Sus scrofa TNR (Tenascin-R)

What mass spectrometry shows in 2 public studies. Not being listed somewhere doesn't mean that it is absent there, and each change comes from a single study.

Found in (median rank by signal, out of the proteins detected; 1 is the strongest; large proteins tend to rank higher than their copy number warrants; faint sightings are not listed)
cerebral cortex [#120 of 4600 (1 study)]
caudate nucleus [#150 of 5100 (1 study)]
pituitary gland [#740 of 6400 (1 study)]
cerebrospinal fluid [#510 of 740 (1 study)]